== Akap11 A kinase (PRKA) anchor protein 11 in Mus musculus ==

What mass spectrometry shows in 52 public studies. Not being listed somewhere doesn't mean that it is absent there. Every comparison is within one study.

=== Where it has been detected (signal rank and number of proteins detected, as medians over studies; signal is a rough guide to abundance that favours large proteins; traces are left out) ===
- femur  rank 840 of 6200 (1 study)
- forearm bone  rank 880 of 6400 (1 study)
- pelvis  rank 960 of 6100 (1 study)
- ML-1 cells  rank 1500 of 7000 (1 study)
- MIN6 cells  rank 1400 of 5600 (2 studies, 940 to 2000)
- IMG microglial cells  rank 2100 of 8100 (1 study)
- calvaria  rank 1600 of 4600 (1 study)
- primary neurons  rank 2400 of 9200 (1 study)
- mini-oocytes  rank 2100 of 6000 (1 study)
- MH22a cells  rank 2700 of 6300 (1 study)
- mast cells  rank 2900 of 6600 (1 study)
- cortical neurons  rank 3500 of 8600 (1 study)
- CD8+ T cells  rank 3200 of 6800 (3 studies, 2900 to 4500)
- B cells  rank 3300 of 6800 (2 studies, 2400 to 4200)
- embryonic fibroblasts  rank 3400 of 7300 (2 studies, 2000 to 4800)
- testis  rank 3400 of 7200 (3 studies, 2900 to 3600)
- adipose tissue  rank 3300 of 6500 (1 study)
- gonadal white adipocytes  rank 3600 of 7600 (1 study)
- NSC-34 cells  rank 3400 of 6300 (1 study)
- heart  rank 3500 of 6300 (2 studies, 2900 to 4100)
- brain  rank 4100 of 7200 (6 studies, 950 to 5400)
- cortical astrocytes  rank 3900 of 6500 (1 study)
- Th2 cells  rank 4200 of 7100 (1 study)
- intestine  rank 4400 of 8000 (1 study)
- N9 microglia  rank 4000 of 6300 (1 study)
- glomeruli  rank 5000 of 9700 (1 study)
- kidney  rank 4800 of 8600 (2 studies, 3700 to 5900)
- CD4+ T cells  rank 4400 of 7100 (2 studies, 4200 to 4600)
- bone marrow-derived macrophages  rank 4100 of 6100 (1 study)
- posterior presomitic mesoderm  rank 4600 of 7400 (1 study)
- brain endothelial cells  rank 4600 of 7200 (1 study)
- hippocampus  rank 4800 of 7900 (2 studies, 4500 to 5100)
- somites  rank 4700 of 7500 (1 study)
- thymus  rank 4900 of 8000 (1 study)
- anterior presomitic mesoderm  rank 4800 of 7500 (1 study)
- kidney glomerulus  rank 5200 of 8800 (1 study)
- lung  rank 5900 of 9100 (2 studies, 5300 to 6500)

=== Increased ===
- C2C12 mouse myoblast cell lysates | Igf2 GGCT motif deletion vs wild type | 2.2×
- livers of adult female mice after 24 h fasting | hepatocyte Tsc1 knockout with RagA GTP vs wild type | 1.4× (n=4)
- oocyte-like cells (mini-oocytes) induced in culture from mouse embryonic stem cells vs fully grown oocytes collected from ovaries of mice | 4F mini-oocytes (day 21) vs in vivo fully grown oocytes | 4.3× (n=3)
- oocytes isolated from mouse ovaries | postnatal day 5 vs day 2 | 2.1× (n=6)
- pancreatic islets of female mice | beta-cell Vps41 knockout vs floxed control | 7.9× (n=3)

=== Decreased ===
- CD19+ B cells sorted from lymph nodes of adult C57BL/6 mice | LPS and IL-4 (24 h) vs naive | 2.2× (n=3)
- B cells purified from lymph nodes of adult C57BL/6 mice | anti-IgM + anti-CD40 (40 h) vs naive | 1.6× (n=3)
- B cells purified from lymph nodes of adult C57BL/6 mice | anti-IgM + anti-CD40 + IL-4 (40 h) vs naive | 1.6× (n=3)
- brown adipose tissue of adult mice | germline Ucp1 knockout vs wild type | 1.5× (n=8)
- in vitro activated cytotoxic T lymphocytes from mouse, maintained in IL-2 | cycloheximide vs none, during 4.5 h anti-CD3 restimulation, Usp30 knockout | 1.7× (n=4)
- oocytes isolated from mouse ovaries | postnatal day 15 vs day 10 | 3.8× (n=6)
- splenic B cells from adult C57BL/6J mice | fluvastatin pre-treatment vs none, both LPS + IL-4 in normal medium | 1.6× (n=4)

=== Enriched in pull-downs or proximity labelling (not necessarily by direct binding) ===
- anti-FLAG pull-downs from Eif4a2-knockout mouse embryonic stem cells | FLAG-Eif4a2 PTC pull-down vs empty FLAG vector | quantified only in Eif4a2 PTC (n=3)

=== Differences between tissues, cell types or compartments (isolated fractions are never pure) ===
- Mus musculus | isolated brain endothelial cells vs full brain tissue | quantified only in Full brain (n=4)

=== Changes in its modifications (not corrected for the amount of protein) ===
- S1163 phosphorylation (E9Q777): ULK1/ULK2 double knockout mouse embryonic fibroblasts | HBSS starvation (1 h) vs fed DMEM, in ULK1-re-expressing cells | 1.6× lower (n=5)
- S133 phosphorylation (E9Q777): mouse Ba/F3 pro-B cells expressing JAK2 | JAK2 V617F vs wild-type JAK2, both untreated | quantified only in V617F untreated (n=4)
- S133 phosphorylation (E9Q774): mouse Ba/F3 cells expressing FLT3-ITD with the insertion in the juxtamembrane domain | quizartinib (24 h) vs untreated | 2.7× higher (n=4)
- S244 phosphorylation (E9Q774): mouse 3T3-L1 adipocytes differentiated in culture | insulin (100 nM, 10 min) vs no insulin, in control cells | 1.6× lower (n=6)
- S244 phosphorylation (E9Q774): mouse 3T3-L1 adipocytes differentiated in culture | chronic insulin vs untreated, both insulin-stimulated | 1.6× higher (n=4)
- S244 phosphorylation (E9Q774): mouse 3T3-L1 adipocytes differentiated in culture | dexamethasone vs untreated, both unstimulated | 1.8× lower (n=4)
- S244 phosphorylation (E9Q777): ULK1/ULK2 double knockout mouse embryonic fibroblasts | HBSS starvation (1 h) vs fed DMEM, in ULK1-re-expressing cells | 1.8× lower (n=5)
- S434 phosphorylation (E9Q774): mouse 3T3-L1 adipocytes differentiated in culture | insulin (100 nM, 10 min) vs no insulin, in control cells | quantified only in control insulin (n=6)
- S434 phosphorylation (E9Q774): mouse 3T3-L1 adipocytes differentiated in culture | insulin (100 nM, 10 min) vs no insulin, in dexamethasone-treated cells | quantified only in dex insulin (n=4)
- S434 phosphorylation (E9Q774): mouse 3T3-L1 adipocytes differentiated in culture | insulin (100 nM, 10 min) vs no insulin, in MPQ-treated cells | quantified only in MPQ insulin (n=4)
- S434 phosphorylation (E9Q774): mouse 3T3-L1 adipocytes differentiated in culture | chronic insulin vs untreated, both insulin-stimulated | 3.8× lower (n=4)
- S434 phosphorylation (E9Q774): mouse 3T3-L1 adipocytes differentiated in culture | TNF vs untreated, both insulin-stimulated | 1.6× lower (n=4)
- S434 phosphorylation (E9Q777): mouse Ba/F3 pro-B cells expressing JAK2 | ruxolitinib and EPO vs EPO alone, wild-type JAK2 | 3.4× lower (n=4)
- S444 phosphorylation (E9Q774): mouse 3T3-L1 adipocytes differentiated in culture | insulin (100 nM, 10 min) vs no insulin, in control cells | 7.9× higher (n=6)
- S444 phosphorylation (E9Q774): mouse 3T3-L1 adipocytes differentiated in culture | insulin (100 nM, 10 min) vs no insulin, in TNF-treated cells | 6.7× higher (n=4)
- S444 phosphorylation (E9Q774): mouse 3T3-L1 adipocytes differentiated in culture | insulin (100 nM, 10 min) vs no insulin, in antimycin A-treated cells | 3.6× higher (n=4)
- S448 phosphorylation (E9Q774): mouse 3T3-L1 adipocytes differentiated in culture | chronic insulin vs untreated, both insulin-stimulated | 2.1× lower (n=4)
- S448 phosphorylation (E9Q777): mouse Ba/F3 pro-B cells expressing JAK2 | JAK2 V617F vs wild-type JAK2, both untreated | quantified only in V617F untreated (n=4)
- S448 phosphorylation (E9Q777): mouse Ba/F3 pro-B cells expressing JAK2 | EPO vs untreated, wild-type JAK2 | quantified only in WT EPO (n=4)
- S448 phosphorylation (E9Q777): mouse Ba/F3 pro-B cells expressing JAK2 | ruxolitinib and EPO vs EPO alone, wild-type JAK2 | 3.6× lower (n=4)
- S819 phosphorylation (E9Q777): ULK1/ULK2 double knockout mouse embryonic fibroblasts | human ULK1 re-expression vs vector control, both starved in HBSS | 9.2× higher (n=5)
- S854 phosphorylation (E9Q777): quiescent primary lung fibroblasts from mice, grown to confluence in culture | 32 °C vs 37 °C, both in 350 mOsm/l medium | 1.7× higher (n=2)
- S910 phosphorylation (E9Q774): mouse 3T3-L1 adipocytes differentiated in culture | dexamethasone vs untreated, both unstimulated | 1.7× lower (n=4)
- S910 phosphorylation (E9Q777): mouse Ba/F3 pro-B cells expressing JAK2 | JAK2 V617F vs wild-type JAK2, both untreated | 1.6× higher (n=4)
- T1128 and/or T1132 phosphorylation (E9Q774): mouse 3T3-L1 adipocytes differentiated in culture | LY2090314 (100 nM, 20 min) vs DMSO | 5.6× lower (n=4)